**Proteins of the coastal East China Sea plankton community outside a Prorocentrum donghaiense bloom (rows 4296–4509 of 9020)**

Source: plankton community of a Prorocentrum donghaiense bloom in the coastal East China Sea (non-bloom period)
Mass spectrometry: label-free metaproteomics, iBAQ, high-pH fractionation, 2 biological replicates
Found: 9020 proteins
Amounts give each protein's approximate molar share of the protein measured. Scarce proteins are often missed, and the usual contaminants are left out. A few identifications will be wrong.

Unigene77534_All, 1-774 57 2378 hypothetical protein GUITHDRAFT_161994 from Guillardia theta: 13 ppm
Unigene418811_All: 13 ppm
Unigene183192_All_2: 13 ppm, seen in 1 of 2
CL727.Contig1_All, 1-462 1 1386 V-type proton ATPase subunit B, isoform from Aphanomyces invadans: 13 ppm
Unigene160097_All, 1-151 50 502 ribosomal protein S13 from Heterocapsa triquetra: 13 ppm, seen in 1 of 2
Unigene107700_All, 1-218 2 655 hypothetical protein EMIHUDRAFT_447449 from Emiliania huxleyi: 13 ppm
CL55201.Contig7_All, 1-123 68 436 60S ribosomal L23-like protein from Medicago truncatula: 13 ppm
CL60400.Contig1_All, 1-147 62 502 mitochondrial ATP synthase F1 delta subunit from Karlodinium veneficum: 13 ppm
CL38492.Contig2_All, 1-757 417 2687 cysteinyl-trna synthetase from Thalassiosira pseudonana: 13 ppm
Unigene555137_All, 1-156 61 528 mitochondrial ATP synthase F1 delta subunit from Karlodinium veneficum: 13 ppm
CL66059.Contig2_All, 1-137 198 608 39S ribosomal protein L24 putative from Albugo laibachii: 13 ppm
Unigene2148_All, 1-466 200 1597 hypothetical protein EMIHUDRAFT_461052 from Emiliania huxleyi: 13 ppm
Unigene452067_All: 13 ppm
Unigene103036_All, 1-488 156 1619 Thioredoxin-like fold from Ostreococcus tauri: 13 ppm
Unigene185288_All, 1-239 5 721 PREDICTED: calcium-dependent protein kinase 34-like, partial from Oryza brachyantha: 13 ppm
Unigene1278_All, 1-507 328 1848 hypothetical protein EMIHUDRAFT_230480 from Emiliania huxleyi: 13 ppm
Unigene423164_All: 13 ppm
Unigene245290_All, 1-176 2 529 hypothetical protein THAOC_34210 from Thalassiosira oceanica: 13 ppm, seen in 1 of 2
CL13094.Contig3_All, 1-395 793 1977 PREDICTED: pumilio homolog 2-like isoform X3 from Nicotiana tomentosiformis: 13 ppm, seen in 1 of 2
Unigene355_All, 1-201 281 883 peridinin-chlorophyll a-binding protein PCP precursor from Lingulodinium polyedrum: 13 ppm
CL2393.Contig6_All, 1-188 108 671 60S ribosomal protein, partial from Prorocentrum minimum: 13 ppm
CL4535.Contig2_All, 1-175 1 525 cyclophilin-like protein from Pfiesteria piscicida: 13 ppm
Unigene4176_All, 1-334 140 1141 Transducin/WD40 repeat-like superfamily protein from Theobroma cacao: 13 ppm
Unigene122908_All, 1-410 69 1298 constitutive photomorphogenic 11 from Oryza sativa: 13 ppm
Unigene180236_All, 1-509 86 1612 hypothetical protein F442_02338 from Phytophthora parasitica: 13 ppm
Unigene363147_All, 1-140 127 546 hypothetical protein CHLNCDRAFT_59820 from Chlorella variabilis: 13 ppm
CL57856.Contig1_All, 1-444 100 1431 methionine S-adenosyl transferase, partial from Skeletonema costatum: 13 ppm
CL15066.Contig1_All: 13 ppm
Unigene41808_All, 1-110 212 541 predicted protein from Thalassiosira pseudonana: 13 ppm
Unigene27337_All, 1-484 41 1492 hypothetical protein VOLCADRAFT_74602 from Volvox carteri: 13 ppm
Unigene81179_All, 1-669 26 2032 predicted protein from Micromonas pusilla: 13 ppm
Unigene495008_All: 13 ppm, seen in 1 of 2
Unigene20597_All, 1-405 36 1250 PREDICTED: transmembrane protein 87B-like from Cicer arietinum: 13 ppm
Unigene293109_All, 1-368 8 1111 mitochondrial ATP synthase F1 alpha subunit-like protein 1 from Karlodinium veneficum: 13 ppm
CL45984.Contig1_All, 1-575 37 1761 PREDICTED: DEAD-box ATP-dependent RNA helicase 40-like isoform X1 from Setaria italica: 13 ppm
CL52285.Contig3_All, 1-359 72 1148 hypothetical protein SELMODRAFT_129226 from Selaginella moellendorffii: 13 ppm
Unigene123359_All, 1-95 367 651 PREDICTED: U-box domain-containing protein 33-like from Setaria italica: 13 ppm
Unigene463417_All, 1-319 25 981 hypothetical protein H310_03956 from Aphanomyces invadans: 13 ppm
Unigene320902_All, 1-112 223 558 PREDICTED: translocon-associated protein subunit alpha-like from Nicotiana sylvestris: 13 ppm
CL58425.Contig1_All, 1-181 263 805 hypothetical protein CHLNCDRAFT_141214 from Chlorella variabilis: 13 ppm
CL17154.Contig6_All, 1-229 58 744 PREDICTED: 40S ribosomal protein S3-3-like isoform 2 from Fragaria vesca: 13 ppm
CL47225.Contig1_All, 1-233 4 702 predicted protein from Thalassiosira pseudonana: 13 ppm
CL66323.Contig1_All, 1-302 98 1003 unknown from Karlodinium veneficum: 13 ppm
Unigene247514_All, 1-58 1 174 hypothetical protein AURANDRAFT_60394, partial from Aureococcus anophagefferens: 13 ppm
CL8802.Contig4_All, 1-296 104 991 mitochondrial 2-oxoglutarate/malate translocator from Karlodinium veneficum: 13 ppm
CL4663.Contig4_All, 1-710 28 2157 transketolase from Phaeodactylum tricornutum: 13 ppm
CL53596.Contig1_All, 1-319 64 1020 glyceraldehyde-3-phosphate dehydrogenase from Eutreptiella sp. MBIC11104: 13 ppm
Unigene130168_All, 1-191 42 614 small subunit ribosomal protein S7e_1, cytoplasmic from Guillardia theta: 13 ppm, seen in 1 of 2
Unigene98832_All, 1-576 155 1882 hypothetical protein GUITHDRAFT_165730 from Guillardia theta: 13 ppm
CL68444.Contig2_All, 1-517 111 1661 Acyl-CoA dehydrogenase/oxidase C-terminal from Ostreococcus tauri: 13 ppm
Unigene29703_All, 1-193 155 733 hypothetical protein GUITHDRAFT_111299 from Guillardia theta: 13 ppm
CL46800.Contig2_All, 1-198 146 739 hypothetical protein VITISV_015756 from Vitis vinifera: 13 ppm
Unigene121213_All, 1-473 94 1512 hypothetical protein Naga_100042g35 from Nannochloropsis gaditana: 13 ppm
Unigene123829_All: 13 ppm
Unigene51_All, 1-192 1 576 light-harvesting protein, partial from Symbiodinium sp. C3: 13 ppm
Unigene281087_All: 13 ppm
Unigene82483_All, 1-182 60 605 selenoprotein from Aureococcus anophagefferens: 13 ppm
Unigene81609_All, 1-341 307 1329 hypothetical protein THAOC_15991 from Thalassiosira oceanica: 13 ppm
CL61820.Contig2_All, 1-506 19 1536 predicted protein from Micromonas sp. RCC299: 13 ppm
CL1196.Contig1_All, 1-305 213 1127 kinase-like protein from Coccomyxa subellipsoidea: 13 ppm
CL11270.Contig3_All, 1-238 6 719 light-harvesting Chl a protein 13 from Guillardia theta: 13 ppm
Unigene237275_All, 1-139 37 453 hypothetical protein L917_05694 from Phytophthora parasitica: 13 ppm
Unigene122887_All: 13 ppm
Unigene531167_All, 1-742 71 2296 hypothetical protein GUITHDRAFT_160160 from Guillardia theta: 13 ppm
CL13656.Contig3_All, 1-353 239 1297 PREDICTED: probable choline kinase 2 from Nicotiana tomentosiformis: 13 ppm
Unigene64114_All, 1-116 100 447 ribosomal protein L22 from Pfiesteria piscicida: 13 ppm
Unigene142707_All, 1-195 49 633 Light harvesting complex protein from Ectocarpus siliculosus: 13 ppm, seen in 1 of 2
CL57580.Contig2_All, 1-382 47 1192 component of cytosolic 80S ribosome and 60S large subunit from Volvox carteri: 13 ppm
Unigene20721_All, 1-521 67 1629 mitochondrial ATP synthase F1 alpha subunit-like protein 1 from Karlodinium veneficum: 13 ppm
CL41628.Contig2_All, 1-211 42 674 fucoxanthin chlorophyll a /c binding protein from Heterosigma akashiwo: 13 ppm
CL32179.Contig3_All, 1-199 171 767 hypothetical protein GUITHDRAFT_151956 from Guillardia theta: 13 ppm
CL24336.Contig3_All, 1-587 97 1857 unnamed protein product from Blastocystis hominis: 13 ppm, seen in 1 of 2
CL35178.Contig8_All, 1-421 6 1268 unnamed protein product from Blastocystis hominis: 13 ppm
CL24363.Contig3_All, 1-198 2 595 hypothetical protein THAOC_05883 from Thalassiosira oceanica: 13 ppm, seen in 1 of 2
Unigene201096_All: 13 ppm, seen in 1 of 2
CL32511.Contig2_All, 1-363 81 1169 endoplasmic reticulum-Golgi intermediate compartment protein, putative from Phytophthora infestans: 13 ppm, seen in 1 of 2
CL23986.Contig2_All, 1-559 20 1696 predicted protein from Micromonas sp. RCC299: 13 ppm
Unigene97390_All, 1-544 56 1687 hypothetical protein AURANDRAFT_61097 from Aureococcus anophagefferens: 13 ppm
CL25286.Contig2_All, 1-110 295 624 hypothetical protein THAOC_14396 from Thalassiosira oceanica: 13 ppm
CL68458.Contig4_All, 1-338 2 1015 class II fructose-1,6-bisphosphate aldolase from Lingulodinium polyedrum: 13 ppm
Unigene160158_All, 1-212 293 928 PREDICTED: galactinol synthase 1-like from Nicotiana sylvestris: 13 ppm
CL55324.Contig2_All, 1-584 148 1899 hypothetical protein VOLCADRAFT_79034 from Volvox carteri: 13 ppm
Unigene59334_All, 1-80 9 248 histone-like protein from Lingulodinium polyedrum: 13 ppm
Unigene119705_All, 1-653 194 2152 hypothetical protein AURANDRAFT_71955 from Aureococcus anophagefferens: 13 ppm
Unigene288458_All from Brassica napus: 13 ppm
CL8331.Contig4_All, 1-154 39 500 predicted protein from Phaeodactylum tricornutum: 13 ppm
CL7660.Contig1_All, 1-228 87 770 beta-glucosidase from Heterocapsa triquetra: 13 ppm
Unigene162860_All, 1-204 40 651 hypothetical protein CHLNCDRAFT_53568 from Chlorella variabilis: 13 ppm
CL43662.Contig1_All, 1-239 2 718 PREDICTED: 3-oxoacyl-[acyl-carrier-protein] reductase FabG-like from Cucumis sativus: 13 ppm
Unigene41791_All, 1-180 251 790 predicted protein from Thalassiosira pseudonana: 13 ppm
Unigene79167_All, 1-259 4 780 hypothetical protein EMIHUDRAFT_123588, partial from Emiliania huxleyi: 13 ppm, seen in 1 of 2
CL25067.Contig2_All: 13 ppm
Unigene128166_All, 1-446 81 1418 citrate (Si)-synthase, eukaryotic from Phytophthora parasitica: 13 ppm
Unigene168857_All, 1-393 50 1228 unnamed protein product from Blastocystis hominis: 13 ppm
Unigene500660_All, 1-331 2 994 PREDICTED: dnaJ homolog subfamily B member 1 from Cucumis melo: 13 ppm
CL43998.Contig2_All, 1-141 30 452 predicted protein from Phaeodactylum tricornutum: 13 ppm, seen in 1 of 2
CL57566.Contig2_All, 1-206 4 621 hypothetical protein EMIHUDRAFT_241042 from Emiliania huxleyi: 13 ppm, seen in 1 of 2
CL17802.Contig2_All, 1-407 1052 2272 predicted protein from Physcomitrella patens: 13 ppm
CL28051.Contig1_All: 13 ppm, seen in 1 of 2
CL3195.Contig1_All, 1-120 100 459 unknown from Heterocapsa rotundata: 13 ppm
CL43485.Contig3_All, 1-182 5 550 gamma-butyrobetaine hydroxylase from Emiliania huxleyi: 13 ppm
CL52847.Contig1_All, 1-260 13 792 predicted protein from Thalassiosira pseudonana: 13 ppm, seen in 1 of 2
Unigene175627_All, 1-341 22 1044 glyceraldehyde-3-phosphate dehydrogenase from Alexandrium fundyense: 13 ppm, seen in 1 of 2
CL399.Contig1_All, Probable protein arginine N-methyltransferase 6.1 from Oryza sativa: 13 ppm
Unigene138478_All, 1-384 11 1162 Ribosomal protein L3 from Ectocarpus siliculosus: 13 ppm
CL33439.Contig1_All, 1-180 51 590 ODA5-associated flagellar adenylate kinase from Chlamydomonas reinhardtii: 13 ppm
Unigene8596_All: 13 ppm
CL8240.Contig1_All, 1-650 124 2073 hypothetical protein PPTG_16996 from Phytophthora parasitica: 13 ppm
CL2313.Contig5_All, 1-296 1 888 hypothetical protein EMIHUDRAFT_117831 from Emiliania huxleyi: 13 ppm
CL14273.Contig3_All: 13 ppm
Unigene412305_All, 1-82 5 250 putative PAS domain sensor hybrid histidine kinase from Emiliania huxleyi: 13 ppm
Unigene46201_All, 1-192 7 582 hypothetical protein VOLCADRAFT_109131 from Volvox carteri: 13 ppm
Unigene66162_All, 1-289 249 1115 cell differentiation protein RCD1 from Saprolegnia parasitica: 13 ppm
Unigene84019_All, 1-237 560 1270 predicted protein from Thalassiosira pseudonana: 13 ppm
Unigene107164_All, Calreticulin from Euglena gracilis: 13 ppm
Unigene23459_All, 1-254 48 809 40S ribosomal protein S2 from Phytophthora infestans: 13 ppm
Unigene137436_All, 1-620 2 1861 ribulose-bisphosphate carboxylase from Euglena gracilis: 13 ppm
Unigene122500_All, 1-523 93 1661 T-complex protein 1 subunit beta from Bathycoccus prasinos: 13 ppm
Unigene175603_All, 1-337 9 1019 glyceraldehyde 3-phosphate dehydrogenase from Guillardia theta: 13 ppm
Unigene6408_All, 1-295 169 1053 hypothetical protein PPTG_18842 from Phytophthora parasitica: 13 ppm
Unigene108177_All: 13 ppm
Unigene25655_All, 1-243 90 818 predicted protein from Micromonas pusilla: 13 ppm
CL586.Contig1_All, 1-573 25 1743 hypothetical protein THAOC_07020 from Thalassiosira oceanica: 13 ppm
CL3841.Contig4_All, 1-137 82 492 RS24, ribosomal protein 24 40S small ribosomal subunit from Thalassiosira pseudonana: 13 ppm
CL397.Contig27_All, 1-151 55 507 ribosomal protein S13 from Amphidinium carterae: 13 ppm
CL22628.Contig8_All, 1-301 14 916 mitochondrial substrate carrier from Volvox carteri: 13 ppm
Unigene46551_All, 1-116 24 371 predicted protein from Micromonas pusilla: 13 ppm
Unigene287563_All, 1-275 53 877 hypothetical protein L914_15470 from Phytophthora parasitica: 13 ppm
CL60273.Contig4_All: 13 ppm
Unigene25955_All, 1-412 92 1327 hypothetical protein CHLNCDRAFT_142094 from Chlorella variabilis: 13 ppm
Unigene41168_All, 1-603 210 2018 hypothetical protein COCSUDRAFT_65132 from Coccomyxa subellipsoidea: 13 ppm
Unigene185441_All, 1-164 3 494 ADP-ribosylation factor-like protein 3 from Oxyrrhis marina: 13 ppm
CL46662.Contig1_All, 1-124 1 372 33kDa oxygen evolving protein of photosystem II from Lepidodinium chlorophorum: 13 ppm, seen in 1 of 2
CL51170.Contig2_All, 1-734 191 2392 hypothetical protein L916_19800 from Phytophthora parasitica: 13 ppm
CL44090.Contig1_All, 1-195 118 702 hypothetical protein GUITHDRAFT_116299 from Guillardia theta: 13 ppm
Unigene17428_All, 1-172 9 524 ypt1-like rab-type small G protein from Thalassiosira pseudonana: 13 ppm
At2g30170, 1-285 241 1095 Probable protein phosphatase 2C 26 from Arabidopsis thaliana: 13 ppm
Unigene179180_All, 1-356 66 1133 DnaJ-like protein subfamily C member 21 from Auxenochlorella protothecoides: 13 ppm
CL60969.Contig1_All, 1-596 333 2120 hypothetical protein COCSUDRAFT_61298 from Coccomyxa subellipsoidea: 13 ppm
Unigene109876_All, 1-624 23 1894 hypothetical protein Csa_4G038700 from Cucumis sativus: 13 ppm
Unigene122783_All, 1-262 127 912 hypothetical protein THAOC_08397 from Thalassiosira oceanica: 13 ppm
CL16943.Contig2_All, 1-273 51 869 light-harvesting complex protein from Vaucheria litorea: 13 ppm
CL60114.Contig2_All, 1-194 103 684 hypothetical protein JCGZ_16153 from Jatropha curcas: 13 ppm
CL51573.Contig2_All, 1-333 123 1121 hypothetical protein EMIHUDRAFT_431974 from Emiliania huxleyi: 13 ppm
Unigene179068_All, 1-246 17 754 hypothetical protein GUITHDRAFT_119564 from Guillardia theta: 13 ppm
CL45183.Contig1_All, 1-1039 91 3207 hypothetical protein PHYSODRAFT_554043 from Phytophthora sojae: 13 ppm
CL63444.Contig1_All, 1-608 2717 4540 predicted protein from Bathycoccus prasinos: 13 ppm
Unigene1957_All, 1-219 134 790 hypothetical protein PPTG_16348 from Phytophthora parasitica: 13 ppm, seen in 1 of 2
Unigene103600_All, 1-348 75 1118 Polyadenylate-binding protein/Hyperplastic disc protein from Ostreococcus tauri: 13 ppm, seen in 1 of 2
Unigene186801_All, 1-88 73 336 acidic ribosomal protein P2 from Pfiesteria piscicida: 13 ppm
Unigene43033_All, 1-363 149 1237 hypothetical protein CHLNCDRAFT_27720 from Chlorella variabilis: 12 ppm
CL9347.Contig48_All, 1-233 22 720 60S ribosomal proteins L8 and L2/40S ribosomal protein S15 fusion protein from Oxyrrhis marina: 12 ppm
Unigene467961_All, 1-320 158 1117 unnamed protein product from Albugo laibachii: 12 ppm
CL1057.Contig2_All, 1-228 6 689 selenoprotein, partial from Aureococcus anophagefferens: 12 ppm, seen in 1 of 2
Unigene141860_All, 1-318 52 1005 hypothetical protein AURANDRAFT_32370 from Aureococcus anophagefferens: 12 ppm
CL28474.Contig3_All, 1-465 51 1445 hypothetical protein EMIHUDRAFT_239668 from Emiliania huxleyi: 12 ppm
Unigene116970_All, 1-483 6 1454 heat shock protein 70B from Chlamydomonas reinhardtii: 12 ppm
CL12830.Contig4_All, 1-467 56 1456 mitochondrial citrate synthase-like protein 2 from Karlodinium veneficum: 12 ppm
Unigene161793_All, 1-238 261 974 PREDICTED: probable lactoylglutathione lyase, chloroplast from Malus domestica: 12 ppm
Unigene366544_All, 1-75 56 280 phycoerythrin alpha-subunit 1-4 from Rhodomonas minuta: 12 ppm
Unigene707241_All, 1-84 33 284 molecular chaperone DnaK from Galdieria sulphuraria: 12 ppm, seen in 1 of 2
Unigene146360_All: 12 ppm
Unigene177476_All, 1-728 153 2336 hypothetical protein AURANDRAFT_37484 from Aureococcus anophagefferens: 12 ppm
Unigene78625_All, 1-468 83 1486 NAD-dependent aldehyde dehydrogenase from Karenia brevis: 12 ppm
Unigene458887_All, 1-306 1849 2766 hypothetical protein SPRG_06778 from Saprolegnia parasitica: 12 ppm
Unigene62451_All, 1-175 194 718 hypothetical protein EMIHUDRAFT_433781 from Emiliania huxleyi: 12 ppm, seen in 1 of 2
CL66729.Contig2_All, 1-325 1 975 3-methyl-2-oxobutanoate dehydrogenase from Emiliania huxleyi: 12 ppm
CL34558.Contig1_All, 1-189 67 633 unknown protein from Heterocapsa triquetra: 12 ppm
CL8328.Contig2_All, 1-666 93 2090 putative plastid 1-deoxy-D-xylulose 5-phosphate synthase precursor from Pyropia yezoensis: 12 ppm, seen in 1 of 2
CL1461.Contig1_All, 1-290 200 1069 putative Aado-keto reductase from Emiliania huxleyi: 12 ppm
Unigene429604_All, 1-462 25 1410 predicted protein from Phaeodactylum tricornutum: 12 ppm
CL9441.Contig1_All, 1-673 107 2125 hypothetical protein GUITHDRAFT_165730 from Guillardia theta: 12 ppm
CL1698.Contig2_All: 12 ppm
Unigene293142_All, 1-250 512 1261 ATP sulfurylase from Coccomyxa subellipsoidea: 12 ppm
CL15284.Contig4_All, 1-482 411 1856 hypothetical protein THAOC_20249 from Thalassiosira oceanica: 12 ppm, seen in 1 of 2
CL15654.Contig2_All, 1-208 46 669 predicted protein from Hordeum vulgare: 12 ppm
CL6587.Contig6_All, 1-238 50 763 hypothetical protein CHLNCDRAFT_136820 from Chlorella variabilis: 12 ppm
CL3700.Contig1_All, 1-427 106 1386 phosphoadenosine-phosphosulphate reductase from Thalassiosira pseudonana: 12 ppm
Unigene424738_All, 1-122 25 390 predicted protein from Thalassiosira pseudonana: 12 ppm
Unigene187591_All: 12 ppm, seen in 1 of 2
CL49956.Contig2_All, 1-295 49 933 hypothetical protein F441_00683 from Phytophthora parasitica: 12 ppm
Unigene165852_All, 1-268 11 814 hypothetical protein PPTG_15854 from Phytophthora parasitica: 12 ppm
Unigene107892_All: 12 ppm
Unigene286016_All, 1-353 100 1158 light-harvesting protein, partial from Symbiodinium sp. C3: 12 ppm
CL5794.Contig8_All, 1-206 86 703 60S ribosomal protein L13e from Galdieria sulphuraria: 12 ppm
Unigene373991_All, 1-160 5 484 hypothetical protein AMTR_s00095p00142550 from Amborella trichopoda: 12 ppm
Unigene28770_All, 1-142 63 488 hypothetical protein SDRG_15155 from Saprolegnia diclina: 12 ppm
CL39888.Contig2_All, 1-167 51 551 hypothetical protein JCGZ_21781 from Jatropha curcas: 12 ppm
Unigene101359_All from Karlodinium veneficum: 12 ppm, seen in 1 of 2
CL19716.Contig2_All, 1-238 141 854 hypothetical protein VOLCADRAFT_65697 from Volvox carteri: 12 ppm
CL41094.Contig3_All, 1-185 281 835 hypothetical protein GUITHDRAFT_86592 from Guillardia theta: 12 ppm
Unigene154606_All_1: 12 ppm
Unigene63890_All, 1-363 186 1274 hypothetical protein GUITHDRAFT_49725, partial from Guillardia theta: 12 ppm
CL52474.Contig1_All: 12 ppm
Unigene144929_All from Brassica napus: 12 ppm, seen in 1 of 2
Unigene109420_All, 1-248 77 820 hypothetical protein AALP_AA8G030400 from Arabis alpina: 12 ppm, seen in 1 of 2
CL34083.Contig4_All, 1-332 367 1362 hypothetical protein AURANDRAFT_11396, partial from Aureococcus anophagefferens: 12 ppm
Unigene110693_All, 1-342 16 1041 PREDICTED: myosin-6-like isoform X2 from Musa acuminata: 12 ppm, seen in 1 of 2
Unigene152995_All, 1-136 141 548 unknown from Karlodinium veneficum: 12 ppm
Unigene128805_All, 1-238 53 766 predicted protein from Physcomitrella patens: 12 ppm
Unigene84939_All, 1-446 87 1424 hypothetical protein AURANDRAFT_61750 from Aureococcus anophagefferens: 12 ppm
CL52672.Contig2_All, 1-215 118 762 hypothetical protein AURANDRAFT_68492, partial from Aureococcus anophagefferens: 12 ppm
CL4861.Contig3_All: 12 ppm
Unigene561039_All, 1-394 77 1258 hypothetical protein Gasu_35960 from Galdieria sulphuraria: 12 ppm
Unigene6738_All, 1-219 68 724 predicted protein from Ostreococcus lucimarinus: 12 ppm
CL43816.Contig1_All, 1-174 256 777 hypothetical protein AURANDRAFT_5013, partial from Aureococcus anophagefferens: 12 ppm, seen in 1 of 2
Unigene133630_All: 12 ppm
Unigene57048_All, 1-854 55 2616 flagellar associated protein from Chlamydomonas reinhardtii: 12 ppm
CL53950.Contig1_All, 1-187 55 615 hypothetical protein from Karlodinium veneficum: 12 ppm
CL35709.Contig2_All, 1-418 3 1256 hypothetical protein SPRG_06260 from Saprolegnia parasitica: 12 ppm
Unigene181748_All, 1-303 153 1061 unknown from Lotus japonicus: 12 ppm
Unigene450088_All, 1-314 41 982 electron transfer flavoprotein subunit alpha, mitochondrial precursor from Phytophthora infestans: 12 ppm
CL28366.Contig2_All, 1-169 5 511 hypothetical protein THAOC_34669 from Thalassiosira oceanica: 12 ppm
CL32068.Contig2_All, 1-126 23 400 hypothetical protein EMIHUDRAFT_445015 from Emiliania huxleyi: 12 ppm